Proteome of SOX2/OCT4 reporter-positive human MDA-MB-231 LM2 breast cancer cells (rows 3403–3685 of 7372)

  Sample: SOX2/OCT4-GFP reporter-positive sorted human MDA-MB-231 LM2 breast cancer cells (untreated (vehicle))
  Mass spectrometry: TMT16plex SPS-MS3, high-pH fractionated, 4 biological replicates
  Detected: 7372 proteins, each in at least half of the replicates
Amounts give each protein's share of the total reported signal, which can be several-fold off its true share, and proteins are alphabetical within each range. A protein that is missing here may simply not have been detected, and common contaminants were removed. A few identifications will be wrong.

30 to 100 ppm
gene_name,accession,name
A0A384NKJ3,A0A384NKJ3,Epididymis secretory sperm binding protein
ABL2,P42684,Tyrosine-protein kinase ABL2
ADI1,Q9BV57,Acireductone dioxygenase
AFF4,Q9UHB7,AF4/FMR2 family member 4
AIFM2,Q9BRQ8,Ferroptosis suppressor protein 1
ALG5,Q9Y673,Dolichyl-phosphate beta-glucosyltransferase
ANKRD11,Q6UB99,Ankyrin repeat domain-containing protein 11
ANKRD26,A1L497,ANKRD26 protein
APTX,Q7Z2E3,Aprataxin
ARFGAP1,Q8N6T3,ADP-ribosylation factor GTPase-activating protein 1
ARHGEF11,O15085,Rho guanine nucleotide exchange factor 11
ARIH2,Q53ET9,RBR-type E3 ubiquitin transferase
ARMC1,Q9NVT9,Armadillo repeat-containing protein 1
ARRDC3,Q96B67,Arrestin domain-containing protein 3
ASAH1,D3DSQ1,"N-acylsphingosine amidohydrolase (Acid ceramidase) 1, isoform CRA_c"
ASS1,P00966,Argininosuccinate synthase
ATP11B,Q9Y2G3,Phospholipid-transporting ATPase IF
B2M,B4E0X1,Beta-2-microglobulin
B3GLCT,Q6Y288,"Beta-1,3-glucosyltransferase"
B7Z6C9,B7Z6C9,Transmembrane 9 superfamily member
BAZ2A,J3KPG5,Bromodomain adjacent to zinc finger domain protein 2A
BCS1L,A8JZZ8,"cDNA FLJ77826, highly similar to Homo sapiens BCS1-like (yeast), mRNA"
BDH1,Q02338,"D-beta-hydroxybutyrate dehydrogenase, mitochondrial"
BRCA2,A0A386IN23,Truncated breast and ovarian cancer susceptibility protein 2
BRPF3,Q9ULD4,Bromodomain and PHD finger-containing protein 3
C1GALT1,Q9NS00,Glycoprotein-N-acetylgalactosamine 3-beta-galactosyltransferase 1
CBR3,O75828,Carbonyl reductase [NADPH] 3
CCDC86,Q9H6F5,Coiled-coil domain-containing protein 86
CCNB1,P14635,G2/mitotic-specific cyclin-B1
CD2BP2,A0A024QZC1,"CD2 antigen (Cytoplasmic tail) binding protein 2, isoform CRA_a"
CDCA8,Q53HL2,Borealin
CDK4,P11802,Cyclin-dependent kinase 4
CEP41,Q9BYV8,Centrosomal protein of 41 kDa
CETN3,O15182,Centrin-3
CHMP2A,M0R1T5,Charged multivesicular body protein 2a
CHMP5,Q9NZZ3,Charged multivesicular body protein 5
CIAO1,O76071,Probable cytosolic iron-sulfur protein assembly protein CIAO1
CIZ1,F5H2X7,Cip1-interacting zinc finger protein
CNTNAP1,P78357,Contactin-associated protein 1
COASY,Q13057,Bifunctional coenzyme A synthase
COG6,A0A024RDW5,"Component of oligomeric golgi complex 6, isoform CRA_b"
COX18,Q8N8Q8,"Cytochrome c oxidase assembly protein COX18, mitochondrial"
COX4I1,P13073,"Cytochrome c oxidase subunit 4 isoform 1, mitochondrial"
CRTC2,Q53ET0,CREB-regulated transcription coactivator 2
CSRP2,F8VW96,Cysteine and glycine-rich protein 2
CST3,P01034,Cystatin-C
CSTF1,Q05048,Cleavage stimulation factor subunit 1
CTBP2,Q5SQP8,C-terminal-binding protein 2
CTIF,A0A024R259,"KIAA0427, isoform CRA_a"
CUEDC2,Q9H467,CUE domain-containing protein 2
CUL9,Q8IWT3,Cullin-9
CYB5R1,Q9UHQ9,NADH-cytochrome b5 reductase 1
CYC1,Q8TBT6,Uncharacterized protein
DAPK3,O43293,Death-associated protein kinase 3
DCUN1D5,A0A024R3A2,DCN1-like protein
DDB2,Q92466,DNA damage-binding protein 2
DHX34,Q14147,Probable ATP-dependent RNA helicase DHX34
DHX37,Q8IY37,Probable ATP-dependent RNA helicase DHX37
DSN1,Q9H410,Kinetochore-associated protein DSN1 homolog
DTNA,A0A024RC32,Dystrobrevin
DTX3L,Q8TDB6,E3 ubiquitin-protein ligase DTX3L
DUSP12,Q9UNI6,Dual specificity protein phosphatase 12
DVL3,Q92997,Segment polarity protein dishevelled homolog DVL-3
DYNLL2,Q96FJ2,"Dynein light chain 2, cytoplasmic"
DYSF,O75923,Dysferlin
ECD,O95905,Protein ecdysoneless homolog
EDRF1,Q3B7T1,Erythroid differentiation-related factor 1
EIF1,Q6IAV3,"Eukaryotic translation initiation factor 1, isoform CRA_a"
ELMOD2,Q8IZ81,ELMO domain-containing protein 2
EMC3,Q9P0I2,ER membrane protein complex subunit 3
EMD,P50402,Emerin
EML2,O95834,Echinoderm microtubule-associated protein-like 2
ENPP4,Q9Y6X5,Bis(5'-adenosyl)-triphosphatase ENPP4
ENY2,Q9NPA8,Transcription and mRNA export factor ENY2
EOGT,Q5NDL2,EGF domain-specific O-linked N-acetylglucosamine transferase
EPN1,Q9Y6I3,Epsin-1
EREG,O14944,Proepiregulin
ERH,P84090,Enhancer of rudimentary homolog
EXD2,Q9NVH0,Exonuclease 3'-5' domain-containing protein 2
F11R,Q9Y624,Junctional adhesion molecule A
FAM69A,A0A087WZ97,Divergent protein kinase domain 1A
FAR1,Q8WVX9,Fatty acyl-CoA reductase 1
FER,P16591,Tyrosine-protein kinase Fer
FERMT1,Q54A15,
FKBP7,Q9Y680,Peptidyl-prolyl cis-trans isomerase FKBP7
FLCN,Q8NFG4,Folliculin
FN1,A0A024R462,"Fibronectin 1, isoform CRA_n"
FN3KRP,B2RD19,"cDNA, FLJ96419, highly similar to Homo sapiens fructosamine-3-kinase-related protein (FN3KRP), mRNA"
FNTA,D3DSY9,"Farnesyltransferase, CAAX box, alpha, isoform CRA_a"
FNTB,P49356,Protein farnesyltransferase subunit beta
FRAS1,Q86XX4,Extracellular matrix organizing protein FRAS1
FRMD4A,Q9P2Q2,FERM domain-containing protein 4A
FTSJ1,A0A024QYX5,Putative tRNA (cytidine(32)/guanosine(34)-2'-O)-methyltransferase
FZD6,B2R9H9,"cDNA, FLJ94402, highly similar to Homo sapiens frizzled homolog 6 (Drosophila) (FZD6), mRNA"
GADD45GIP1,Q8TAE8,Large ribosomal subunit protein mL64
GALNT5,Q7Z7M9,Polypeptide N-acetylgalactosaminyltransferase 5
GALNT6,B4DL56,Polypeptide N-acetylgalactosaminyltransferase
GCLM,P48507,Glutamate--cysteine ligase regulatory subunit
GGA1,Q9UJY5,ADP-ribosylation factor-binding protein GGA1
GGH,Q92820,Gamma-glutamyl hydrolase
GGNBP2,Q9H3C7,Gametogenetin-binding protein 2
GHITM,B4DSV8,"cDNA FLJ54146, highly similar to Growth hormone-inducible transmembrane protein"
GLE1,Q53GS7,mRNA export factor GLE1
GMEB1,Q9Y692,Glucocorticoid modulatory element-binding protein 1
GMPR,P36959,GMP reductase 1
GPR89B,B4DY51,"cDNA FLJ55546, highly similar to Protein GPR89A"
GTF2B,Q00403,Transcription initiation factor IIB
GTF3C5,Q5T7U1,General transcription factor 3C polypeptide 5
H2AZ2,Q71UI9,Histone H2A.V
HARS2,B2R7G6,"cDNA, FLJ93437, highly similar to Homo sapiens histidyl-tRNA synthetase-like (HARSL), mRNA"
HAUS5,O94927,HAUS augmin-like complex subunit 5
HEBP2,Q05DB4,HEBP2 protein
HEG1,Q9ULI3,Protein HEG homolog 1
HIBADH,P31937,"3-hydroxyisobutyrate dehydrogenase, mitochondrial"
HMCES,Q96FZ2,Abasic site processing protein HMCES
HSF1,E9PMQ6,Heat shock factor protein 1
HSP90AB4P,Q58FF6,Putative heat shock protein HSP 90-beta 4
HTATIP2,Q9BUP3,Protein HTATIP2
HYI,Q5T013,Putative hydroxypyruvate isomerase
ICAM1,Q5NKV8,Intercellular adhesion molecule 1
IDH3B,O43837,"Isocitrate dehydrogenase [NAD] subunit beta, mitochondrial"
IGBP1,P78318,Immunoglobulin-binding protein 1
IGFBP4,A0A024R1U8,"Insulin-like growth factor binding protein 4, isoform CRA_a"
IGFBP7,Q16270,Insulin-like growth factor-binding protein 7
INTS2,J3KMZ7,Integrator complex subunit 2
ITPRIP,Q8IWB1,"Inositol 1,4,5-trisphosphate receptor-interacting protein"
JMJD6,A0A0S2PZM4,Bifunctional arginine demethylase and lysyl-hydroxylase JMJD6
JPT2,Q9H910,Jupiter microtubule associated homolog 2
KANK1,Q14678,KN motif and ankyrin repeat domain-containing protein 1
KCTD12,Q96CX2,BTB/POZ domain-containing protein KCTD12
KCTD9,Q7L273,BTB/POZ domain-containing protein KCTD9
KDM2A,I3VM53,"F-box and leucine-rich repeat protein 11, isoform CRA_a"
KMT2B,Q9UMN6,Histone-lysine N-methyltransferase 2B
LAMP2,P13473,Lysosome-associated membrane glycoprotein 2
LENG8,A0A024R4R9,"Leukocyte receptor cluster (LRC) member 8, isoform CRA_a"
LPXN,O60711,Leupaxin
LRRFIP2,A0A024R2K4,"Leucine rich repeat (In FLII) interacting protein 2, isoform CRA_b"
MAK16,Q9BXY0,Protein MAK16 homolog
MBD3,O95983,Methyl-CpG-binding domain protein 3
MEMO1,A8K3Y8,
METTL14,Q9HCE5,N(6)-adenosine-methyltransferase non-catalytic subunit METTL14
MFAP1,P55081,Microfibrillar-associated protein 1
MGAT2,B4DDK9,"cDNA FLJ55952, highly similar to Alpha-1,6-mannosyl-glycoprotein2-beta-N- acetylglucosaminyltransferase"
MRPL18,A8K9D2,"Mitochondrial ribosomal protein L18, isoform CRA_b"
MRPL19,A8K5D5,"cDNA FLJ76832, highly similar to Homo sapiens mitochondrial ribosomal protein L19 (MRPL19), mRNA"
MRPL28,Q13084,Large ribosomal subunit protein bL28m
MRPL45,A0A087X2D5,"39S ribosomal protein L45, mitochondrial"
MRPL46,Q9H2W6,Large ribosomal subunit protein mL46
MSL3,A0A3B3IT59,Male-specific lethal 3 homolog
MSRA,Q9UJ68,Mitochondrial peptide methionine sulfoxide reductase
MSTO1,A8K3J5,"cDNA FLJ75054, highly similar to Homo sapiens misato homolog 1 (Drosophila), mRNA"
MTCL1,Q9Y4B5,Microtubule cross-linking factor 1
MYO1D,J3QRN6,Unconventional myosin-Id
NCAPH2,A0A0A6YYG7,Condensin-2 complex subunit H2
NCK1,P16333,SH2/SH3 adapter protein NCK1
NDE1,Q9NXR1,Nuclear distribution protein nudE homolog 1
NDUFA13,Q9P0J0,NADH dehydrogenase [ubiquinone] 1 alpha subcomplex subunit 13
NDUFA5,A0A024R745,"NADH dehydrogenase (Ubiquinone) 1 alpha subcomplex, 5, 13kDa, isoform CRA_b"
NOA1,Q8NC60,Nitric oxide-associated protein 1
NOL10,Q9BSC4,Nucleolar protein 10
NR2F2,F1D8R0,"Nuclear receptor subfamily 2, group F, member 2, isoform CRA_a"
NT5C,Q8TCD5,"5'(3')-deoxyribonucleotidase, cytosolic type"
NUBP1,P53384,Cytosolic Fe-S cluster assembly factor NUBP1
NUBP2,Q9Y5Y2,Cytosolic Fe-S cluster assembly factor NUBP2
NUDT16,Q96DE0,U8 snoRNA-decapping enzyme
PACSIN3,Q9UKS6,Protein kinase C and casein kinase substrate in neurons protein 3
PAG1,Q9NWQ8,Phosphoprotein associated with glycosphingolipid-enriched microdomains 1
PAXIP1,Q6ZW49,PAX-interacting protein 1
PCF11,O94913,Pre-mRNA cleavage complex 2 protein Pcf11
PDCD10,C9J5C3,Programmed cell death protein 10
PDCD5,O14737,Programmed cell death protein 5
PDCL,Q13371,Phosducin-like protein
PDHA1,Q53GE3,Pyruvate dehydrogenase E1 component subunit alpha
PDHX,O00330,"Pyruvate dehydrogenase protein X component, mitochondrial"
PGAM5,Q96HS1,"Serine/threonine-protein phosphatase PGAM5, mitochondrial"
PGRMC1,Q6IB11,PGRMC1 protein
PHF14,O94880,PHD finger protein 14
PHF8,Q9UPP1,Histone lysine demethylase PHF8
PHYHD1,Q5SRE7,Phytanoyl-CoA dioxygenase domain-containing protein 1
PIK3R2,O00459,Phosphatidylinositol 3-kinase regulatory subunit beta
PIKFYVE,V9HWG4,Epididymis luminal protein 37
PIP4K2A,P48426,Phosphatidylinositol 5-phosphate 4-kinase type-2 alpha
PIP4K2B,P78356,Phosphatidylinositol 5-phosphate 4-kinase type-2 beta
PLA2G4A,A8K2S1,Phospholipase A2
PLAUR,Q03405,Urokinase plasminogen activator surface receptor
PLEKHG3,A1L390,Pleckstrin homology domain-containing family G member 3
PMM1,A0A024R1U5,Phosphomannomutase
PNO1,B2R823,"cDNA, FLJ93703, highly similar to Homo sapiens putatative 28 kDa protein (LOC56902), mRNA"
POGLUT2,Q6UW63,Protein O-glucosyltransferase 2
POLRMT,O00411,"DNA-directed RNA polymerase, mitochondrial"
PPIL2,A0A024R1C1,"Peptidylprolyl isomerase (Cyclophilin)-like 2, isoform CRA_b"
PPM1B,B3KP90,"cDNA FLJ31447 fis, clone NT2NE2000913, highly similar to Protein phosphatase 2C isoform beta"
PPP1R8,Q561W4,"Protein phosphatase 1, regulatory (Inhibitor) subunit 8"
PPT1,A0A286YFF7,Palmitoyl-protein thioesterase 1
PRCC,A0A0S2Z456,Papillary renal cell carcinoma isoform 1
PRKRIR,A0A140VJQ7,Testicular tissue protein Li 133
PRPF18,B2RBU0,"cDNA, FLJ95691, highly similar to Homo sapiens PRP18 pre-mRNA processing factor 18 homolog (yeast) (PRPF18), mRNA"
PRPF38B,Q5VTL8,Pre-mRNA-splicing factor 38B
PSME3IP1,Q9GZU8,PSME3-interacting protein
PTAR1,Q7Z6K3,Protein prenyltransferase alpha subunit repeat-containing protein 1
PTPN9,A0A0A0MR09,Tyrosine-protein phosphatase non-receptor type 9
PTRH2,J3KQ48,"Peptidyl-tRNA hydrolase 2, mitochondrial"
QRSL1,Q9H0R6,"Glutamyl-tRNA(Gln) amidotransferase subunit A, mitochondrial"
RALB,A0A024RAG3,"V-ral simian leukemia viral oncogene homolog B (Ras related GTP binding protein), isoform CRA_a"
RCOR3,Q9P2K3,REST corepressor 3
RELA,A0A087X0W8,Transcription factor p65
RFK,A0A024R275,"Riboflavin kinase, isoform CRA_a"
RNF14,Q9UBS8,E3 ubiquitin-protein ligase RNF14
RNF2,Q99496,E3 ubiquitin-protein ligase RING2
RPIA,P49247,Ribose-5-phosphate isomerase
RPP40,O75818,Ribonuclease P protein subunit p40
RPS14,A0A2R8Y811,40S ribosomal protein S14
RPS27,P42677,Small ribosomal subunit protein eS27
RQCD1,B2RE59,"cDNA, FLJ93148, highly similar to Homo sapiens RCD1 required for cell differentiation1 homolog (S. pombe) (RQCD1), mRNA"
RRN3,Q9NYV6,RNA polymerase I-specific transcription initiation factor RRN3
RRP9,O43818,U3 small nucleolar RNA-interacting protein 2
RSPRY1,B3KNH9,"cDNA FLJ14643 fis, clone NT2RP2001597, weakly similar to RYANODINE RECEPTOR, CARDIAC MUSCLE"
SAMD9L,Q8IVG5,Sterile alpha motif domain-containing protein 9-like
SCCPDH,Q8NBX0,Saccharopine dehydrogenase-like oxidoreductase
SCFD2,Q8WU76,Sec1 family domain-containing protein 2
SCO2,O43819,"Protein SCO2 homolog, mitochondrial"
SECISBP2L,Q93073,Selenocysteine insertion sequence-binding protein 2-like
SELENOH,Q8IZQ5,Selenoprotein H
SENP3,Q9H4L4,Sentrin-specific protease 3
SERPINB2,P05120,Plasminogen activator inhibitor 2
SGCE,A0A2R8Y504,Epsilon-sarcoglycan
SH3GLB2,B7ZC38,Endophilin-B2
SHB,Q15464,SH2 domain-containing adapter protein B
SHOC2,Q9UQ13,Leucine-rich repeat protein SHOC-2
SLC25A6,P12236,ADP/ATP translocase 3
SLC26A2,P50443,Sulfate transporter
SLC38A2,A0A024R0W3,"Solute carrier family 38, member 2, isoform CRA_b"
SMG5,Q9UPR3,Nonsense-mediated mRNA decay factor SMG5
SMPD4,Q9NXE4,Sphingomyelin phosphodiesterase 4
SMYD3,Q9H7B4,Histone-lysine N-methyltransferase SMYD3
SNAPIN,O95295,SNARE-associated protein Snapin
SNRNP27,A8K513,"HCG1994066, isoform CRA_a"
SNRPD1,P62314,Small nuclear ribonucleoprotein Sm D1
SNTB1,Q13884,Beta-1-syntrophin
SNU13,A0A3B3IUA2,NHP2-like protein 1
SNX9,Q9Y5X1,Sorting nexin-9
SPCS3,D3DP46,Signal peptidase complex subunit 3
SPG11,C4B7M4,Spatacsin
SPRED1,Q7Z699,"Sprouty-related, EVH1 domain-containing protein 1"
SRBD1,Q8N5C6,S1 RNA-binding domain-containing protein 1
SRP14,P37108,Signal recognition particle 14 kDa protein
SRSF10,O75494,Serine/arginine-rich splicing factor 10
STAMBPL1,Q96FJ0,AMSH-like protease
STRBP,A0A0S2Z5K8,Spermatid perinuclear RNA binding protein isoform 2
STX8,Q9UNK0,Syntaxin-8
SYNRG,Q9UMZ2,Synergin gamma
TANGO6,Q9C0B7,Transport and Golgi organization protein 6 homolog
TBCC,Q15814,Tubulin-specific chaperone C
TCEAL4,Q96EI5,Transcription elongation factor A protein-like 4
TERF2,Q15554,Telomeric repeat-binding factor 2
TGFB2,B2R7T2,Transforming growth factor beta
TGFBI,Q15582,Transforming growth factor-beta-induced protein ig-h3
TGFBR1,B4DY26,Receptor protein serine/threonine kinase
THNSL1,Q8IYQ7,Threonine synthase-like 1
TMEM70,L0R5D5,Alternative protein TMEM70
TNFRSF10D,Q9UBN6,Tumor necrosis factor receptor superfamily member 10D
TOM1,O60784,Target of Myb1 membrane trafficking protein
TOMM22,Q9NS69,Mitochondrial import receptor subunit TOM22 homolog
TOR4A,Q9NXH8,Torsin-4A
TRAPPC12,Q8WVT3,Trafficking protein particle complex subunit 12
TRNT1,Q96Q11,"CCA tRNA nucleotidyltransferase 1, mitochondrial"
TUBA4B,Q9H853,Tubulin-like protein alpha-4B
TUBGCP4,Q9UGJ1,Gamma-tubulin complex component 4
UBE2I,P63279,SUMO-conjugating enzyme UBC9
UQCRB,P14927,Cytochrome b-c1 complex subunit 7
VRK2,Q05CR6,VRK2 protein
VTI1A,Q96AJ9,Vesicle transport through interaction with t-SNAREs homolog 1A
WDR55,Q9H6Y2,WD repeat-containing protein 55
WDR74,Q6RFH5,WD repeat-containing protein 74
XRCC4,A0A024RAQ8,"X-ray repair complementing defective repair in Chinese hamster cells 4, isoform CRA_b"
YAP1,P46937,Transcriptional coactivator YAP1
YEATS2,Q9ULM3,YEATS domain-containing protein 2
ZC3HAV1L,Q96H79,Zinc finger CCCH-type antiviral protein 1-like
ZFAND3,Q9H8U3,AN1-type zinc finger protein 3
ZNF148,B2RAI2,"cDNA, FLJ94931, highly similar to Homo sapiens zinc finger protein 148 (pHZ-52) (ZNF148), mRNA"
ZNF280D,B4DHL1,"cDNA FLJ56078, highly similar to Suppressor of hairy wing homolog 4"
ZNF281,Q9Y2X9,Zinc finger protein 281
ZNF687,Q8N1G0,Zinc finger protein 687